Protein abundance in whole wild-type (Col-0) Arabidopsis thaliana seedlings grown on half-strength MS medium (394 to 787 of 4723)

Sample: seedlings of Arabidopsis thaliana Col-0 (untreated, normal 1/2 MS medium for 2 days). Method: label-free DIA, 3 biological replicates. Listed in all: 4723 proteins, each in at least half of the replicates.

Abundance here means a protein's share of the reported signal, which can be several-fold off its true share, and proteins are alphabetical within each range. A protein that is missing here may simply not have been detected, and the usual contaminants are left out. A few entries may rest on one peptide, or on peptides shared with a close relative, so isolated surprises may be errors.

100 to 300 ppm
Acetyl-CoA acetyltransferase 2 (ACCT2) [Q8S4Y1]; ATP-citrate synthase alpha chain protein 1 (ACLA-1) [Q9SGY2]; ATP-citrate synthase beta chain protein 1 (ACLB-1) [Q9C522]; ATP-citrate synthase beta chain protein 2 (ACLB-2) [Q9FGX1]; Aconitate hydratase 3, mitochondrial (ACO3) [Q9SIB9]; Actin-depolymerizing factor 3 (ADF3) [Q9ZSK4]; Glucose-1-phosphate adenylyltransferase large subunit 1, chloroplastic (ADG2) [P55229]; Aspartyl protease AED3 (AED3) [O04496]; ATPase 1, plasma membrane-type (AHA1) [P20649].
ATPase 2, plasma membrane-type (AHA2) [P19456]; Ankyrin repeat domain-containing protein 2B (AKR2B) [Q29Q26]; Alanine--tRNA ligase (ALATS) [P36428]; Delta-1-pyrroline-5-carboxylate dehydrogenase 12A1, mitochondrial (ALDH12A1) [Q8VZC3]; Aldehyde dehydrogenase family 2 member B4, mitochondrial (ALDH2B4) [Q9SU63]; Aldehyde dehydrogenase family 2 member C4 (ALDH2C4) [Q56YU0]; Acetolactate synthase, chloroplastic (ALS) [P17597]; Annexin D2 (ANN2) [Q9XEE2]; Allene oxide cyclase 2, chloroplastic (AOC2) [Q9LS02].
Aminopeptidase M1 (APM1) [Q8VZH2]; L-ascorbate peroxidase 3 (APX3) [Q42564]; Aspartate aminotransferase, mitochondrial (ASP1) [P46643]; Aspartate aminotransferase, cytoplasmic isozyme 1 (ASP2) [P46645]; Aspartate aminotransferase 3, chloroplastic (ASP3) [P46644]; RNA-binding (RRM/RBD/RNP motifs) family protein (At1g01080) [AT1G01080]; AT1G03220.1; AT1G03230.1; Tubulin alpha-2/alpha-4 chain (At1g04820) [AT1G04820].
Histone H2B.1 (At1g07790) [Q9LQQ4]; AT1G09180.1; T31J12.3 protein (At1g09310) [AT1G09310]; transaldolase (At1g12230) [AT1G12230]; AT1G17100.1; GDSL esterase/lipase At1g29670 (At1g29670) [Q9C7N4]; Glycine--tRNA ligase, mitochondrial 1 (At1g29880) [O23627]; Leucine-rich repeat (LRR) family protein (At1g33590) [AT1G33590]; (thale cress) hypothetical protein (At1g52510) [AT1G52510].
AT1G55570.1; Probable aldo-keto reductase 4 (At1g60710) [Q93ZN2]; Dimethylallyl, adenosine tRNA methylthiotransferase (At1g62780) [AT1G62780]; GMP synthase [glutamine-hydrolyzing] (At1g63660) [AT1G63660]; Probable fructokinase-6, chloroplastic (At1g66430) [Q9C524]; AT1G70770.1; Nascent polypeptide-associated complex subunit beta (At1g73230) [Q9CAT7]; AT1G74910.1; Isoflavone reductase homolog P3 (At1g75280) [P52577].
Pectinesterase, putative (At1g76160) [AT1G76160]; EP1-like glycoprotein 2 (At1g78830) [Q9ZVA2]; Probable N-acetyl-gamma-glutamyl-phosphate reductase, chloroplastic (At2g19940) [Q93Z70]; NADH dehydrogenase [ubiquinone] 1 alpha subcomplex subunit 9, mitochondrial (At2g20360) [Q9SK66]; Succinate--CoA ligase [ADP-forming] subunit beta, mitochondrial (At2g20420) [O82662]; Coatomer subunit alpha-2 (At2g21390) [Q9SJT9]; 3-hydroxyacyl-[acyl-carrier-protein] dehydratase (At2g22230) [AT2G22230]; AT2G27030.1; At2g27680/F15K20.22 (At2g27680) [AT2G27680].
Probable fructokinase-1 (At2g31390) [Q9SID0]; AT2G37620.1; Expressed protein (At2g44640) [AT2G44640]; Thylakoid lumenal 15 kDa protein 1, chloroplastic (At2g44920) [O22160]; Adenine nucleotide alpha hydrolases-like superfamily protein (At2g47710) [AT2G47710]; 2S seed storage protein 2 (AT2S2) [P15458]; Thioredoxin F1, chloroplastic (At3g02730) [Q9XFH8]; Pentatricopeptide repeat-containing protein At3g04760, chloroplastic (At3g04760) [Q9SR00]; Eukaryotic translation initiation factor 3 subunit like protein (At3g11400) [AT3G11400].
Lysine--tRNA ligase, cytoplasmic (At3g11710) [Q9ZPI1]; Nascent polypeptide-associated complex subunit alpha-like protein 1 (At3g12390) [Q9LHG9]; Leucine-rich repeat-containing N-terminal plant-type domain-containing protein (At3g20820) [AT3G20820]; Glutathione reductase, cytosolic (At3g24170) [P48641]; Major latex protein-like (At3g26460) [AT3G26460]; Pyruvate kinase (At3g52990) [AT3G52990]; AT3G53990.1; 2-oxoglutarate dehydrogenase, E1 subunit-like protein (At3g55410) [AT3G55410]; Phenylalanine--tRNA ligase, chloroplastic/mitochondrial (At3g58140) [Q94K73].
Proline--tRNA ligase, cytoplasmic (At3g62120) [Q9M1R2]; Thylakoid lumenal 16.5 kDa protein, chloroplastic (At4g02530) [O22773]; Probable glucan endo-1,3-beta-glucosidase At4g16260 (At4g16260) [Q8VZJ2]; FAM10 family protein At4g22670 (At4g22670) [Q93YR3]; Bet v I/Major latex protein domain-containing protein (At4g23670) [AT4G23670]; Argininosuccinate synthase, chloroplastic (At4g24830) [Q9SZX3]; Uncharacterized protein At5g02240 (At5g02240) [Q94EG6]; Peptidase A1 domain-containing protein (At5g07030) [AT5G07030]; Polynucleotide 5'-hydroxyl-kinase NOL9 (At5g11010) [Q8VYP6].
AT5G11170.1; AT5G13420.1; Uncharacterized protein At5g14260 (At5g14260) [AT5G14260]; NAD-dependent epimerase/dehydratase domain-containing protein (At5g19440) [AT5G19440]; ARM repeat superfamily protein (At5g36230) [AT5G36230]; Probable NADH dehydrogenase [ubiquinone] 1 alpha subcomplex subunit 5, mitochondrial (At5g52840) [Q9FLX7]; Thylakoid lumenal 15.0 kDa protein 2, chloroplastic (At5g52970) [Q9LVV5]; Dihydrolipoyllysine-residue succinyltransferase component of 2-oxoglutarate dehydrogenase complex 1, mitochondrial (At5g55070) [Q9FLQ4]; Pyrophosphate-energized vacuolar membrane proton pump 1 (AVP1) [P31414].
UDP-D-apiose/UDP-D-xylose synthase 2 (AXS2) [Q9SGE0]; Beta carbonic anhydrase 4 (BCA4) [Q94CE4]; Branched-chain-amino-acid aminotransferase 3, chloroplastic (BCAT3) [Q9M401]; Basic transcription factor 3 (BTF3) [Q9SMW7]; Protein BTR1 (BTR1) [Q9LZ82]; Beta-D-xylosidase 4 (BXL4) [Q9FLG1]; Cinnamyl alcohol dehydrogenase 4 (CAD4) [P48523]; Probable cinnamyl alcohol dehydrogenase 9 (CAD9) [P42734]; Cyclase-associated protein 1 (CAP1) [O65902].
Carbamoyl phosphate synthase small chain, chloroplastic (CARA) [Q9LVW7]; Carbamoyl phosphate synthase arginine-specific large chain, chloroplastic (CARB) [Q42601]; CBS domain-containing protein CBSX3, mitochondrial (CBSX3) [Q9LEV3]; Copper transport protein CCH (CCH) [O82089]; T-complex protein 1 subunit beta (CCT2) [Q940P8]; T-complex protein 1 subunit gamma (CCT3) [Q84WV1]; T-complex protein 1 subunit epsilon (CCT5) [O04450]; T-complex protein 1 subunit zeta 1 (CCT6A) [Q9M888]; T-complex protein 1 subunit eta (CCT7) [Q9SF16].
T-complex protein 1 subunit theta (CCT8) [Q94K05]; Clathrin heavy chain 1 (CHC1) [Q0WNJ6]; Magnesium-chelatase subunit ChlD, chloroplastic (CHLD) [Q9SJE1]; Magnesium-chelatase subunit ChlH, chloroplastic (CHLH) [Q9FNB0]; Chaperone protein ClpB3, chloroplastic (CLPB3) [Q9LF37]; ATP-dependent Clp protease proteolytic subunit 4, chloroplastic (CLPP4) [Q94B60]; ATP-dependent Clp protease proteolytic subunit 5, chloroplastic (CLPP5) [Q9S834]; ATP-dependent Clp protease proteolytic subunit 6, chloroplastic (CLPP6) [Q9SAA2]; ATP-dependent Clp protease proteolytic subunit-related protein 4, chloroplastic (CLPR4) [Q8LB10].
ATP-dependent Clp protease ATP-binding subunit CLPT2, chloroplastic (CLPT2) [Q8GW78]; Probable calcium-binding protein CML13 (CML13) [Q94AZ4]; Probable calcium-binding protein CML14 (CML14) [Q8VZ50]; Calnexin homolog 1 (CNX1) [P29402]; Cystine lyase CORI3 (CORI3) [Q9SUR6]; Cytochrome c oxidase subunit 2 (COX2) [P93285]; Chaperonin CPN60, mitochondrial (CPN60) [P29197]; 12S seed storage protein CRC (CRC) [Q96318]; Chloroplast stem-loop binding protein of 41 kDa a, chloroplastic (CSP41A) [Q9LYA9].
Citrate synthase 4, mitochondrial (CSY4) [P20115]; Allene oxide synthase, chloroplastic (CYP74A) [Q96242]; Bifunctional L-3-cyanoalanine synthase/cysteine synthase C1, mitochondrial (CYSC1) [Q9S757]; Cytochrome c-1 (CYTC-1) [O23138]; Diaminopimelate epimerase, chloroplastic (DAPF) [Q9LFG2]; Glutathione S-transferase DHAR2 (DHAR2) [Q9FRL8]; Phospho-2-dehydro-3-deoxyheptonate aldolase 1, chloroplastic (DHS1) [P29976]; Phospho-2-dehydro-3-deoxyheptonate aldolase 2, chloroplastic (DHS2) [Q00218]; Dicarboxylate transporter 1, chloroplastic (DIT1) [Q9LXV3].
Protein DJ-1 homolog A (DJ1A) [Q9FPF0]; 4-alpha-glucanotransferase DPE2 (DPE2) [Q8RXD9]; Phragmoplastin DRP1A (DRP1A) [P42697]; Mitochondrial dicarboxylate/tricarboxylate transporter DTC (DTC) [Q9C5M0]; Divinyl chlorophyllide a 8-vinyl-reductase, chloroplastic (DVR) [Q1H537]; 1-deoxy-D-xylulose 5-phosphate reductoisomerase, chloroplastic (DXR) [Q9XFS9]; ERBB-3 BINDING PROTEIN 1 (EBP1) [Q96327]; NADH dehydrogenase [ubiquinone] iron-sulfur protein 1, mitochondrial (EMB1467) [Q9FGI6]; Glutathione reductase, chloroplastic (EMB2360) [P42770].
Dihydrolipoyllysine-residue acetyltransferase component 5 of pyruvate dehydrogenase complex, chloroplastic (EMB3003) [Q9C8P0]; Bifunctional 3-dehydroquinate dehydratase/shikimate dehydrogenase, chloroplastic (EMB3004) [Q9SQT8]; Alanine--tRNA ligase, chloroplastic/mitochondrial (EMB86) [Q9FFC7]; Early nodulin-like protein 2 (ENODL2) [Q9T076]; Stearoyl-[acyl-carrier-protein] 9-desaturase 7, chloroplastic (FAB2) [O22832]; Fatty-acid-binding protein 1 (FAP1) [Q9M1X2]; Fructose-bisphosphate aldolase 3, chloroplastic (FBA3) [Q9ZU52]; Fructose-bisphosphate aldolase 5, cytosolic (FBA5) [O65581]; Ferritin-1, chloroplastic (FER1) [Q39101].
Ferritin-3, chloroplastic (FER3) [Q9LYN2]; Signal recognition particle subunit SRP54, chloroplastic (FFC) [P37107]; Peptidyl-prolyl cis-trans isomerase FKBP16-3, chloroplastic (FKBP16-3) [O22870]; Fasciclin-like arabinogalactan protein 1 (FLA1) [Q9FM65]; Fasciclin-like arabinogalactan protein 13 (FLA13) [Q9FFH6]; Fasciclin-like arabinogalactan protein 7 (FLA7) [Q9SJ81]; Fasciclin-like arabinogalactan protein 8 (FLA8) [O22126]; NAD(P)H dehydrogenase (quinone) FQR1 (FQR1) [Q9LSQ5]; ATP-dependent zinc metalloprotease FTSH 2, chloroplastic (FTSH2) [O80860].
ATP-dependent zinc metalloprotease FTSH 5, chloroplastic (FTSH5) [Q9FH02]; ATP-dependent zinc metalloprotease FTSH 8, chloroplastic (FTSH8) [Q8W585]; Cell division protein FtsZ homolog 2-2, chloroplastic (FTSZ2-2) [Q9LXJ0]; Fumarate hydratase 1, mitochondrial (FUM1) [P93033]; Glutamate decarboxylase 2 (GAD2) [Q42472]; Gamma carbonic anhydrase-like 2, mitochondrial (GAMMACAL2) [Q9SMN1]; Glutamate dehydrogenase 2 (GDH2) [Q38946]; Guanosine nucleotide diphosphate dissociation inhibitor 1 (GDI1) [Q96254]; Probable glutamyl endopeptidase, chloroplastic (GEP) [Q8VZF3].
Glutamine synthetase cytosolic isozyme 1-1 (GLN1-1) [Q56WN1]; Glutamine synthetase cytosolic isozyme 1-3 (GLN1-3) [Q9LVI8]; Glutamate synthase 1 [NADH], chloroplastic (GLT1) [Q9LV03]; Glyoxylate/succinic semialdehyde reductase 1 (GLYR1) [Q9LSV0]; Phospholipid hydroperoxide glutathione peroxidase 1, chloroplastic (GPX1) [P52032]; Probable glutathione peroxidase 2 (GPX2) [O04922]; Probable phospholipid hydroperoxide glutathione peroxidase 6, mitochondrial (GPX6) [O48646]; 14-3-3-like protein GF14 epsilon (GRF10) [P48347]; 14-3-3-like protein G-BOX factor 14 lambda (GRF6) [P48349].
14-3-3-like protein GF14 nu (GRF7) [Q96300]; 14-3-3-like protein G-BOX factor 14 kappa (GRF8) [P48348]; 14-3-3-like protein GF14 mu (GRF9) [Q96299]; Guanosine deaminase (GSDA) [Q94BU8]; Glutamate--cysteine ligase, chloroplastic (GSH1) [P46309]; Glutathione synthetase, chloroplastic (GSH2) [P46416]; Probable glutamate dehydrogenase 3 (GSH3) [Q9S7A0]; Glutathione S-transferase L3 (GSTL3) [Q9LZ06]; Alpha-glucan water dikinase 1, chloroplastic (GWD1) [Q9SAC6].
Histone deacetylase HDT2 (HDT2) [Q56WH4]; Uroporphyrinogen decarboxylase 2, chloroplastic (HEME2) [O22886]; Dehydrin HIRD11 (HIRD11) [Q9SLJ2]; Histidinol dehydrogenase, chloroplastic (HISN8) [Q9C5U8]; Stress-response A/B barrel domain-containing protein HS1 (HS1) [Q9LUV2]; Heat shock 70 kDa protein 10, mitochondrial (HSP70-10) [Q9LDZ0]; Heat shock 70 kDa protein 14 (HSP70-14) [Q9S7C0]; Heat shock 70 kDa protein 9, mitochondrial (HSP70-9) [Q8GUM2]; 3-isopropylmalate dehydratase large subunit, chloroplastic (IIL1) [Q94AR8].
Importin subunit alpha-2 (IMPA2) [F4JL11]; 4-hydroxy-3-methylbut-2-en-1-yl diphosphate synthase (ferredoxin), chloroplastic (ISPG) [F4K0E8]; Jacalin-related lectin 11 (JAL11) [Q5XF82]; Jacalin-related lectin 22 (JAL22) [O80950]; Jacalin-related lectin 33 (JAL33) [O04311]; 3-ketoacyl-CoA thiolase 5, peroxisomal (KAT5) [Q570C8]; Kunitz trypsin inhibitor 5 (KTI5) [Q9LMU2]; Chlorophyll a-b binding protein 1, chloroplastic (LHCB1.3) [P04778]; Non-specific lipid-transfer protein 5 (LTP5) [Q9XFS7].
Non-specific lipid-transfer protein 6 (LTP6) [Q9LDB4]; Non-specific lipid transfer protein GPI-anchored 6 (LTPG6) [F4I082]; Protein MET1, chloroplastic (MET1) [Q94BS2]; MLP-like protein 329 (MLP329) [Q9ZVF2]; Probable steroid-binding protein 3 (MP3) [Q9SK39]; Puromycin-sensitive aminopeptidase (MPA1) [Q8H0S9]; Protein MAINTENANCE OF PSII UNDER HIGH LIGHT 1 (MPH1) [Q9FL44]; NAD-dependent malic enzyme 2, mitochondrial (NAD-ME2) [Q8L7K9]; Nucleosome assembly protein 1;2 (NAP1;2) [Q9ZUP3].
Nucleoside diphosphate kinase II, chloroplastic (NDPK2) [O64903]; Nitrate reductase [NADH] 2 (NIA2) [P11035]; Nitrilase 1 (NIT1) [P32961]; Nitrilase 2 (NIT2) [P32962]; Nitrilase 3 (NIT3) [P46010]; Omega-amidase, chloroplastic (NLP3) [Q8RUF8]; Phosphoethanolamine N-methyltransferase 2 (NMT2) [Q944H0]; Bifunctional dTDP-4-dehydrorhamnose 3,5-epimerase/dTDP-4-dehydrorhamnose reductase (NRS/ER) [Q9LQ04]; Nuclear transport factor 2A (NTF2A) [Q9FZK4].
Nuclear transport factor 2B (NTF2B) [Q9C7F5]; Thioredoxin reductase 2 (NTR2) [Q39242]; Cysteine synthase, chloroplastic/chromoplastic (OASB) [P47999]; Outer envelope pore protein 16-3, chloroplastic/mitochondrial (OEP163) [O48528]; Flavone 3'-O-methyltransferase 1 (OMT1) [Q9FK25]; 12-oxophytodienoate reductase 1 (OPR1) [Q8LAH7]; Ornithine transcarbamylase, chloroplastic (OTC) [O50039]; Proteasome subunit alpha type-6-A (PAA1) [O81146]; Proteasome subunit alpha type-7-A (PAD1) [P30186].
Pectin acetylesterase 7 (PAE7) [Q940J8]; Proteasome subunit alpha type-3 (PAG1) [O23715]; Protein PAM68, chloroplastic (PAM68) [O49668]; Probable plastid-lipid-associated protein 1, chloroplastic (PAP1) [O81439]; Probable plastid-lipid-associated protein 12, chloroplastic (PAP12) [Q8LAP6]; Probable plastid-lipid-associated protein 13, chloroplastic (PAP13) [Q8S9M1]; Probable plastid-lipid-associated protein 2, chloroplastic (PAP2) [O49629]; Probable plastid-lipid-associated protein 3, chloroplastic (PAP3) [O82291]; Probable plastid-lipid-associated protein 4, chloroplastic (PAP4) [Q9LU85].
Patellin-1 (PATL1) [Q56WK6]; Patellin-2 (PATL2) [Q56ZI2]; Proteasome subunit beta type-2-A (PBD1) [O23714]; Proteasome subunit beta type-2-B (PBD2) [O24633]; Proteasome subunit beta type-1 (PBF1) [P42742]; Proteasome subunit beta type-4 (PBG1) [Q7DLR9]; Proliferating cellular nuclear antigen 1 (PCNA) [Q9M7Q7]; Pyruvate dehydrogenase E1 component subunit alpha-3, chloroplastic (PDH-E1 ALPHA) [O24457]; Protein disulfide-isomerase like 2-1 (PDIL2-1) [O22263].
3-ketoacyl-CoA thiolase 2, peroxisomal (PED1) [Q56WD9]; Peroxidase 22 (PER22) [P24102]; Peroxidase 34 (PER34) [Q9SMU8]; Peroxidase 45 (PER45) [Q96522]; Peroxidase 71 (PER71) [Q43387]; 6-phosphogluconate dehydrogenase, decarboxylating 1, chloroplastic (PGD1) [Q9SH69]; Glucose-6-phosphate isomerase 1, chloroplastic (PGI1) [Q8H103]; Glucose-6-phosphate isomerase, cytosolic (PGIC) [P34795]; Prohibitin-3, mitochondrial (PHB3) [O04331].
Phragmoplastin interacting protein 1 (PHIP1) [Q9M3B8]; Universal stress protein PHOS34 (PHOS34) [Q8L4N1]; Alpha-glucan phosphorylase 1 (PHS1) [Q9LIB2]; Alpha-glucan phosphorylase 2, cytosolic (PHS2) [Q9SD76]; Protein PHYLLO, chloroplastic (PHYLLO) [Q15KI9]; Protein POST-ILLUMINATION CHLOROPHYLL FLUORESCENCE INCREASE, chloroplastic (PIFI) [Q9LVZ5]; Aquaporin PIP2-2 (PIP2-2) [P43287]; Plastidial pyruvate kinase 1, chloroplastic (PKP1) [Q9LIK0]; Pectinesterase/pectinesterase inhibitor 18 (PME18) [Q1JPL7].
Photosynthetic NDH subunit of lumenal location 1, chloroplastic (PNSL1) [O80634]; Gamma-aminobutyrate transaminase POP2, mitochondrial (POP2) [Q94CE5]; PsbP domain-containing protein 5, chloroplastic (PPD5) [P82715]; PsbP domain-containing protein 6, chloroplastic (PPD6) [Q9LXX5]; PsbP-like protein 1, chloroplastic (PPL1) [P82538]; Protoporphyrinogen oxidase 1, chloroplastic (PPOX1) [P55826]; Phosphoenolpyruvate/phosphate translocator 1, chloroplastic (PPT1) [Q8RXN3]; PH, RCC1 and FYVE domains-containing protein 1 (PRAF1) [Q947D2]; Presequence protease 1, chloroplastic/mitochondrial (PREP1) [Q9LJL3].
Profilin-2 (PRF2) [Q42418]; Peroxiredoxin-2B (PRXIIB) [Q9XEX2]; Peroxiredoxin-2F, mitochondrial (PRXIIF) [Q9M7T0]; Phosphoserine aminotransferase 1, chloroplastic (PSAT1) [Q96255]; Uridine 5'-monophosphate synthase (PYRE-F) [Q42586]; Cytochrome b-c1 complex subunit 7-1, mitochondrial (QCR7-1) [Q9SUU5]; Ras-related protein RABG3f (RABG3F) [Q9LS94]; Small ribosomal subunit protein RACK1z (RACK1A) [O24456]; Rubisco accumulation factor 1.1, chloroplastic (RAF1.1) [Q9LKR8].
Rubisco accumulation factor 1.2, chloroplastic (RAF1.2) [Q9SR19]; Polyadenylate-binding protein RBP45C (RBP45C) [Q93W34]; Probable cysteine protease RD21B (RD21B) [Q9FMH8]; Protein RETICULATA-RELATED 4, chloroplastic (RER4) [Q94CJ5]; Ferredoxin--NADP reductase, root isozyme 1, chloroplastic (RFNR1) [Q9M0V6]; DEAD-box ATP-dependent RNA helicase 37 (RH37) [Q84W89]; Trifunctional UDP-glucose 4,6-dehydratase/UDP-4-keto-6-deoxy-D-glucose 3,5-epimerase/UDP-4-keto-L-rhamnose-reductase RHM1 (RHM1) [Q9SYM5]; Trifunctional UDP-glucose 4,6-dehydratase/UDP-4-keto-6-deoxy-D-glucose 3,5-epimerase/UDP-4-keto-L-rhamnose-reductase RHM3 (RHM3) [Q9LH76]; Large ribosomal subunit protein uL13x (RPL13AC) [Q9SVR0].
Large ribosomal subunit protein eL13z (RPL13B) [P41127]; Large ribosomal subunit protein eL14y (RPL14B) [Q9T043]; Large ribosomal subunit protein eL20y (RPL18AB) [P51418]; Large ribosomal subunit protein uL2cz/uL2cy (rpl2-A) [P56791]; Large ribosomal subunit protein bL21c (RPL21) [P51412]; Large ribosomal subunit protein uL23cz/uL23cy (rpl23-A) [P61845]; Large ribosomal subunit protein eL24y (RPL24B) [P38666]; Large ribosomal subunit protein uL24z (RPL26A) [P51414]; Large ribosomal subunit protein uL15y (RPL27AB) [Q9LR33].
Large ribosomal subunit protein bL31c (RPL31) [Q9FWS4]; Large ribosomal subunit protein eL32y (RPL32B) [Q9FHG2]; Large ribosomal subunit protein eL34z (RPL34A) [Q42351]; Large ribosomal subunit protein eL33y (RPL35AC) [Q9C912]; Large ribosomal subunit protein uL4y (RPL4D) [P49691]; Large ribosomal subunit protein uL30x (RPL7C) [P60039]; Large ribosomal subunit protein bL9c (RPL9) [P25864]; 26S proteasome non-ATPase regulatory subunit 14 homolog (RPN11) [Q9LT08]; 26S proteasome non-ATPase regulatory subunit 8 homolog A (RPN12A) [Q9SGW3].
26S proteasome non-ATPase regulatory subunit 2 homolog A (RPN1A) [Q9SIV2]; Dolichyl-diphosphooligosaccharide--protein glycosyltransferase subunit 2 (RPN2) [Q93Z16]; 26S proteasome non-ATPase regulatory subunit 11 homolog (RPN6) [Q9LP45]; Small ribosomal subunit protein uS10c (RPS10) [Q9LK61]; Small ribosomal subunit protein eS12y (RPS12C) [Q9SKZ3]; Small ribosomal subunit protein uS11y (RPS14B) [Q9CAX6]; Small ribosomal subunit protein eS17z (RPS17A) [P49205]; Small ribosomal subunit protein bS18c (rps18) [P56807]; Small ribosomal subunit protein eS24z (RPS24A) [Q9SS17].
Small ribosomal subunit protein eS27z (RPS27A) [O64650]; Small ribosomal subunit protein uS3c (rps3) [P56798]; Small ribosomal subunit protein uS7z (RPS5A) [Q9ZUT9]; Small ribosomal subunit protein eS6z (RPS6A) [O48549]; Small ribosomal subunit protein uS7cz/uS7cy (rps7-A) [P61841]; Small ribosomal subunit protein eS7z (RPS7A) [Q9C514]; Small ribosomal subunit protein uS8c (rps8) [P56801]; 26S proteasome regulatory subunit 7 homolog A (RPT1A) [Q9SSB5]; 26S proteasome regulatory subunit 4 homolog B (RPT2B) [Q9SL67].
26S proteasome regulatory subunit 6B homolog (RPT3) [Q9SEI4]; 26S proteasome regulatory subunit 8 homolog B (RPT6B) [Q94BQ2]; S-adenosylmethionine synthase 2 (SAM2) [P17562]; Subtilisin-like protease SBT1.7 (SBT1.7) [O65351]; Sorbitol dehydrogenase (SDH) [Q9FJ95]; S-formylglutathione hydrolase (SFGH) [Q8LAS8]; Serine hydroxymethyltransferase 3, chloroplastic (SHM3) [Q94JQ3]; Sulfite oxidase (SOX) [Q9S850]; 3-isopropylmalate dehydratase small subunit 1 (SSU1) [Q9ZW85].
Thiosulfate/3-mercaptopyruvate sulfurtransferase 1, mitochondrial (STR1) [O64530]; S-alkyl-thiohydroximate lyase SUR1 (SUR1) [Q9SIV0]; Putative elongation factor TypA-like SVR3, chloroplastic (SVR3) [F4K410]; Asparagine--tRNA ligase, cytoplasmic 1 (SYNC1) [Q9SW96]; Putative myrosinase 3 (TGG3) [Q3E8E5]; Formate--tetrahydrofolate ligase (THFS) [Q9SPK5]; Threonine--tRNA ligase, mitochondrial 1 (THRRS) [O04630]; Protein TIC110, chloroplastic (TIC110) [Q8LPR9]; Protein TIC 55, chloroplastic (TIC55) [Q9SK50].
Protein TIC 62, chloroplastic (TIC62) [Q8H0U5]; Eukaryotic translation initiation factor 3 subunit A (TIF3A1) [Q9LD55]; Eukaryotic translation initiation factor 3 subunit B (TIF3B1) [Q9C5Z1]; Eukaryotic translation initiation factor 3 subunit F (TIF3F1) [O04202]; Eukaryotic translation initiation factor 3 subunit I (TIF3I1) [Q38884]; Temperature-induced lipocalin-1 (TIL) [Q9FGT8]; Aquaporin TIP1-2 (TIP1-2) [Q41963]; Thylakoid lumenal 17.4 kDa protein, chloroplastic (TL17) [P81760]; Transmembrane 9 superfamily member 8 (TMN8) [F4KIB2].
Tripeptidyl-peptidase 2 (TPP2) [F4JVN6]; Thioredoxin H3 (TRX3) [Q42403]; Thioredoxin M2, chloroplastic (TRXM2) [Q9SEU8]; Threonine synthase 1, chloroplastic (TS1) [Q9S7B5]; Ribonuclease TUDOR 2 (TSN2) [Q9FLT0]; Tubulin beta-5 chain (TUBB5) [P29513]; Ubiquitin-activating enzyme E1 1 (UBA1) [P93028]; Cytochrome b-c1 complex subunit Rieske-1, mitochondrial (UCR1-1) [Q94JS0]; Probable UMP-CMP kinase 1 (UMK1) [Q8VY84].
Mitochondrial outer membrane protein porin 2 (VDAC2) [Q9FJX3]; V-type proton ATPase subunit C (VHA-C) [Q9SDS7]; Acetylornithine aminotransferase, chloroplastic/mitochondrial (WIN1) [Q9M8M7]; Xyloglucan endotransglucosylase/hydrolase protein 4 (XTH4) [Q39099]; Alpha-xylosidase 1 (XYL1) [Q9S7Y7]; Obg-like ATPase 1 (YchF1) [Q9SA73]; Zeaxanthin epoxidase, chloroplastic (ZEP) [Q9FGC7].

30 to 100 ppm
AIG2-like protein B (AIG2LB) [Q9FIX1]; phosphoglucomutase (alpha-D-glucose-1,6-bisphosphate-dependent) (At1g70820) [AT1G70820]; AT3G52500.1; Serine--tRNA ligase, cytoplasmic (At5g27470) [Q39230]; Glucan endo-1,3-beta-glucosidase 10 (At5g42100) [Q9FHX5]; Formate dehydrogenase, chloroplastic/mitochondrial (FDH1) [Q9S7E4]; Protein FLUORESCENT IN BLUE LIGHT, chloroplastic (FLU) [Q940U6]; Probable 2-oxoacid dependent dioxygenase (GSL-OH) [Q9SKK4]; Peptide deformylase 1B, chloroplastic/mitochondrial (PDF1B) [Q9FUZ2]; Polyribonucleotide nucleotidyltransferase 1, chloroplastic (PNP1) [Q8GZQ3]; Photosynthetic NDH subunit of lumenal location 2, chloroplastic (PNSL2) [Q9XI73]; Small ribosomal subunit protein uS8x (RPS15AD) [Q9LX88]; Small ribosomal subunit protein uS10y (RPS20B) [Q9STY6]; Cytosolic sulfotransferase 16 (SOT16) [Q9C9D0]; UDP-sulfoquinovose synthase, chloroplastic (SQD1) [O48917]; Protein TIC 22, chloroplastic (TIC22) [Q9SZB2]; Translocase of chloroplast 33, chloroplastic (TOC33) [O23680]; UDP-glucuronic acid decarboxylase 3 (UXS3) [Q9FIE8].